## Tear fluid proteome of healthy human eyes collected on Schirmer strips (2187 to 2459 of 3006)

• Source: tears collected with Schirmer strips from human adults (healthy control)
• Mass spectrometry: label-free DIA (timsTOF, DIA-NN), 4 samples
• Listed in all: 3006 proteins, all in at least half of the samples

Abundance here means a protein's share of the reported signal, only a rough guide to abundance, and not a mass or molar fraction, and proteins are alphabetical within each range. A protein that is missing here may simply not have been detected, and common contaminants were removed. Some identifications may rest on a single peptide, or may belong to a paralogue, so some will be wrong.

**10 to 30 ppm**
gene_name	protein
A2ML1	Alpha-2-macroglobulin-like protein 1
AAGAB	Alpha- and gamma-adaptin-binding protein p34
ABCB9	ABC-type oligopeptide transporter ABCB9
ABCF3	ATP-binding cassette sub-family F member 3
ACTL6A	Actin-like protein 6A
ACTR1B	Beta-centractin
ACYP1	Acylphosphatase-1
ADAM9	Disintegrin and metalloproteinase domain-containing protein 9
ADD3	Gamma-adducin
AFDN	Afadin
AGFG1	Arf-GAP domain and FG repeat-containing protein 1
AK2	Adenylate kinase 2, mitochondrial
AKAP13	A-kinase anchor protein 13
ALDH2	Aldehyde dehydrogenase, mitochondrial
ALDH3B1	Aldehyde dehydrogenase family 3 member B1
ALOX5AP	Arachidonate 5-lipoxygenase-activating protein
ANKRD13A	Ankyrin repeat domain-containing protein 13A
ANTXRL	Anthrax toxin receptor-like
ANXA9	Annexin A9
AP3M1	AP-3 complex subunit mu-1
API5	Apoptosis inhibitor 5
APIP	Methylthioribulose-1-phosphate dehydratase
APPL1	DCC-interacting protein 13-alpha
ARFGAP3	ADP-ribosylation factor GTPase-activating protein 3
ARFGEF1	Brefeldin A-inhibited guanine nucleotide-exchange protein 1
ARHGAP12	Rho GTPase-activating protein 12
ARHGEF16	Rho guanine nucleotide exchange factor 16
ARIH1	E3 ubiquitin-protein ligase ARIH1
ARL8B	ADP-ribosylation factor-like protein 8B
ARRB2	Beta-arrestin-2
ASH1L	Histone-lysine N-methyltransferase ASH1L
ASMTL	Probable bifunctional dTTP/UTP pyrophosphatase/methyltransferase protein
ATF6B	Cyclic AMP-dependent transcription factor ATF-6 beta
ATG5	Autophagy protein 5
ATP1B3	Sodium/potassium-transporting ATPase subunit beta-3
B3GALT5	Beta-1,3-galactosyltransferase 5
B3GNT2	N-acetyllactosaminide beta-1,3-N-acetylglucosaminyltransferase 2
BABAM2	BRISC and BRCA1-A complex member 2
BCHE	Cholinesterase
BCL2L15	Bcl-2-like protein 15
BIN1	Myc box-dependent-interacting protein 1
BPGM	Bisphosphoglycerate mutase
CAMK2G	Calcium/calmodulin-dependent protein kinase type II subunit gamma
CANX	Calnexin
CAPN7	Calpain-7
CAPRIN1	Caprin-1
CARMIL1	F-actin-uncapping protein LRRC16A
CASP4	Caspase-4
CC2D1A	Coiled-coil and C2 domain-containing protein 1A
CCDC43	Coiled-coil domain-containing protein 43
CD109	CD109 antigen
CD58	Lymphocyte function-associated antigen 3
CES1	Liver carboxylesterase 1
CHP1	Calcineurin B homologous protein 1
CIAO2A	Cytosolic iron-sulfur assembly component 2A
CLIP1	CAP-Gly domain-containing linker protein 1
CNDP1	Beta-Ala-His dipeptidase
CNN3	Calponin-3
COMMD2	COMM domain-containing protein 2
COPG2	Coatomer subunit gamma-2
COPS8	COP9 signalosome complex subunit 8
COX16	Cytochrome c oxidase assembly protein COX16 homolog, mitochondrial
CRISP2	Cysteine-rich secretory protein 2
CSNK1A1	Casein kinase I isoform alpha
CSNK2B	Casein kinase II subunit beta
CTNNB1	Catenin beta-1
CTNND1	Catenin delta-1
CUL1	Cullin-1
CXCL1	Growth-regulated alpha protein
CXCL6	C-X-C motif chemokine 6
CYFIP2	Cytoplasmic FMR1-interacting protein 2
DHX15	ATP-dependent RNA helicase DHX15
DIP2B	Disco-interacting protein 2 homolog B
DNAJB2	DnaJ homolog subfamily B member 2
DNM1L	Dynamin-1-like protein
DTX3L	E3 ubiquitin-protein ligase DTX3L
ECPAS	Proteasome adapter and scaffold protein ECM29
EDA	Ectodysplasin-A
EEA1	Early endosome antigen 1
EIF2B1	Translation initiation factor eIF2B subunit alpha
EIF2B5	Translation initiation factor eIF2B subunit epsilon
EIF5B	Eukaryotic translation initiation factor 5B
ELP1	Elongator complex protein 1
ELP3	Elongator complex protein 3
ENOSF1	Mitochondrial enolase superfamily member 1
EPPK1	Epiplakin
ESRP1	Epithelial splicing regulatory protein 1
EWSR1	RNA-binding protein EWS
F13A1	Coagulation factor XIII A chain
FAF1	FAS-associated factor 1
FAM98C	Protein FAM98C
FBXO3	F-box only protein 3
FCHO2	F-BAR domain only protein 2
FCSK	L-fucose kinase
FERMT3	Fermitin family homolog 3
FNTB	Protein farnesyltransferase subunit beta
FRK	Tyrosine-protein kinase FRK
FSCN1	Fascin
FTL	Ferritin light chain
GABARAP	Gamma-aminobutyric acid receptor-associated protein
GALK2	N-acetylgalactosamine kinase
GAN	Gigaxonin
GATD1	Glutamine amidotransferase-like class 1 domain-containing protein 1
GDPD3	Lysophospholipase D GDPD3
GLB1L	Beta-galactosidase-1-like protein
GLUD1	Glutamate dehydrogenase 1, mitochondrial
GNAI1	Guanine nucleotide-binding protein G(i) subunit alpha-1
GNL1	Guanine nucleotide-binding protein-like 1
GOLPH3	Golgi phosphoprotein 3
GORASP2	Golgi reassembly-stacking protein 2
GSTM2	Glutathione S-transferase Mu 2
GSTT2	Glutathione S-transferase theta-2
GTPBP1	GTP-binding protein 1
GYS1	Glycogen [starch] synthase, muscle
HAPLN3	Hyaluronan and proteoglycan link protein 3
HIKESHI	Protein Hikeshi
HK1	Hexokinase-1
HLA-DRA	HLA class II histocompatibility antigen, DR alpha chain
HMGB2	High mobility group protein B2
HNRNPH2	Heterogeneous nuclear ribonucleoprotein H2
HSD17B4	Peroxisomal multifunctional enzyme type 2
HSPA4L	Heat shock 70 kDa protein 4L
HSPB8	Heat shock protein beta-8
IDO1	Indoleamine 2,3-dioxygenase 1
IDS	Iduronate 2-sulfatase
IFI44	Interferon-induced protein 44
IFIT2	Interferon-induced protein with tetratricopeptide repeats 2
IGHV3-53	Immunoglobulin heavy variable 3-53
IGKV2D-30	Immunoglobulin kappa variable 2D-30
IGLV5-48	Probable non-functional immunoglobulin lambda variable 5-48
IMPACT	Protein IMPACT
IPO9	Importin-9
ITFG1	T-cell immunomodulatory protein
JMJD7	Bifunctional peptidase and (3S)-lysyl hydroxylase JMJD7
KCTD12	BTB/POZ domain-containing protein KCTD12
KIAA1217	Sickle tail protein homolog
KIF1C	Kinesin-like protein KIF1C
KIZ	Centrosomal protein kizuna
KLK6	Kallikrein-6
KLK8	Kallikrein-8
KYAT3	Kynurenine--oxoglutarate transaminase 3
LAMA3	Laminin subunit alpha-3
LAMTOR2	Ragulator complex protein LAMTOR2
LAMTOR3	Ragulator complex protein LAMTOR3
LANCL2	LanC-like protein 2
LBP	Lipopolysaccharide-binding protein
LGALS1	Galectin-1
LRATD2	Protein LRATD2
LRRC57	Leucine-rich repeat-containing protein 57
LRRC59	Leucine-rich repeat-containing protein 59
LSM2	U6 snRNA-associated Sm-like protein LSm2
LSM8	U6 snRNA-associated Sm-like protein LSm8
LY6D	Lymphocyte antigen 6D
LY6G6C	Lymphocyte antigen 6 complex locus protein G6c
MACC1	Metastasis-associated in colon cancer protein 1
MACROH2A1	Core histone macro-H2A.1
MANSC1	MANSC domain-containing protein 1
MAP1S	Microtubule-associated protein 1S
MAP2K6	Dual specificity mitogen-activated protein kinase kinase 6
MARK2	Serine/threonine-protein kinase MARK2
MARS1	Methionine--tRNA ligase, cytoplasmic
MENT	Protein MENT
MLPH	Melanophilin
MOCS3	Adenylyltransferase and sulfurtransferase MOCS3
MOGS	Mannosyl-oligosaccharide glucosidase
MSI2	RNA-binding protein Musashi homolog 2
MSRA	Mitochondrial peptide methionine sulfoxide reductase
MUC5B	Mucin-5B
MYD88	Myeloid differentiation primary response protein MyD88
MYO5B	Unconventional myosin-Vb
MYOF	Myoferlin
NAA15	N-alpha-acetyltransferase 15, NatA auxiliary subunit
NAA50	N-alpha-acetyltransferase 50
NASP	Nuclear autoantigenic sperm protein
NCALD	Neurocalcin-delta
NCF4	Neutrophil cytosol factor 4
NDRG3	Protein NDRG3
NDST4	Bifunctional heparan sulfate N-deacetylase/N-sulfotransferase 4
NDUFS1	NADH-ubiquinone oxidoreductase 75 kDa subunit, mitochondrial
NOMO3	BOS complex subunit NOMO3
NONO	Non-POU domain-containing octamer-binding protein
NPTN	Neuroplastin
NUDT16	U8 snoRNA-decapping enzyme
NUDT21	Cleavage and polyadenylation specificity factor subunit 5
NUDT9	ADP-ribose pyrophosphatase, mitochondrial
OAS1	2'-5'-oligoadenylate synthase 1
OGFR	Opioid growth factor receptor
OVCA2	Esterase OVCA2
PAAF1	Proteasomal ATPase-associated factor 1
PAK4	Serine/threonine-protein kinase PAK 4
PANK2	Pantothenate kinase 2, mitochondrial
PARVA	Alpha-parvin
PBLD	Phenazine biosynthesis-like domain-containing protein
PCYT2	Ethanolamine-phosphate cytidylyltransferase
PIK3IP1	Phosphoinositide-3-kinase-interacting protein 1
PIN1	Peptidyl-prolyl cis-trans isomerase NIMA-interacting 1
PKP3	Plakophilin-3
PLAA	Phospholipase A-2-activating protein
PLCD1	1-phosphatidylinositol 4,5-bisphosphate phosphodiesterase delta-1
PLEKHS1	Pleckstrin homology domain-containing family S member 1
POF1B	Protein POF1B
POLR2H	DNA-directed RNA polymerases I, II, and III subunit RPABC3
PPID	Peptidyl-prolyl cis-trans isomerase D
PPP1CC	Serine/threonine-protein phosphatase PP1-gamma catalytic subunit
PPP3CC	Serine/threonine-protein phosphatase 2B catalytic subunit gamma isoform
PPP6R2	Serine/threonine-protein phosphatase 6 regulatory subunit 2
PRKCI	Protein kinase C iota type
PRXL2B	Prostamide/prostaglandin F synthase
PSMB5	Proteasome subunit beta type-5
PTK2	Focal adhesion kinase 1
PTK7	Inactive tyrosine-protein kinase 7
PYCR3	Pyrroline-5-carboxylate reductase 3
PYM1	Partner of Y14 and mago
RABGAP1	Rab GTPase-activating protein 1
RABL6	Rab-like protein 6
RAC2	Ras-related C3 botulinum toxin substrate 2
RASA1	Ras GTPase-activating protein 1
RELA	Transcription factor p65
RELCH	RAB11-binding protein RELCH
RHOG	Rho-related GTP-binding protein RhoG
RIC8A	Chaperone Ric-8A
RNF213	E3 ubiquitin-protein ligase RNF213
RPL29	Large ribosomal subunit protein eL29
RPL36AL	Ribosomal protein eL42-like
RPL37A	Large ribosomal subunit protein eL43
RSU1	Ras suppressor protein 1
RTN3	Reticulon-3
RWDD1	RWD domain-containing protein 1
SAMD9	Sterile alpha motif domain-containing protein 9
SARNP	SAP domain-containing ribonucleoprotein
SEC22B	Vesicle-trafficking protein SEC22b
SEC23A	Protein transport protein Sec23A
SEC24D	Protein transport protein Sec24D
SETD3	Actin-histidine N-methyltransferase
SEZ6L2	Seizure 6-like protein 2
SGTA	Small glutamine-rich tetratricopeptide repeat-containing protein alpha
SHBG	Sex hormone-binding globulin
SKIC8	Superkiller complex protein 8
SLC25A3	Solute carrier family 25 member 3
SLC25A5	ADP/ATP translocase 2
SLC3A2	Amino acid transporter heavy chain SLC3A2
SLC6A14	Sodium- and chloride-dependent neutral and basic amino acid transporter B(0+)
SMAD2	Mothers against decapentaplegic homolog 2
SNAP29	Synaptosomal-associated protein 29
SNRPB	Small nuclear ribonucleoprotein-associated proteins B and B'
SNX24	Sorting nexin-24
SPINK5	Serine protease inhibitor Kazal-type 5
SPINT2	Kunitz-type protease inhibitor 2
SQSTM1	Sequestosome-1
ST3GAL6	Type 2 lactosamine alpha-2,3-sialyltransferase
STAT6	Signal transducer and activator of transcription 6
STK4	Serine/threonine-protein kinase 4
SYAP1	Synapse-associated protein 1
SYK	Tyrosine-protein kinase SYK
THUMPD1	THUMP domain-containing protein 1
TIAL1	Nucleolysin TIAR
TMPRSS13	Transmembrane protease serine 13
TNPO1	Transportin-1
TOR2A	Torsin-2A
TRIM26	Tripartite motif-containing protein 26
TRIM28	Transcription intermediary factor 1-beta
TXNDC16	Thioredoxin domain-containing protein 16
UBA2	SUMO-activating enzyme subunit 2
UBE2H	Ubiquitin-conjugating enzyme E2 H
UBR4	E3 ubiquitin-protein ligase UBR4
VAMP8	Vesicle-associated membrane protein 8
VAPA	Vesicle-associated membrane protein-associated protein A
VPS16	Vacuolar protein sorting-associated protein 16 homolog
VPS26B	Vacuolar protein sorting-associated protein 26B
VTCN1	V-set domain-containing T-cell activation inhibitor 1
WDFY1	WD repeat and FYVE domain-containing protein 1
WDR45B	WD repeat domain phosphoinositide-interacting protein 3
XYLT2	Xylosyltransferase 2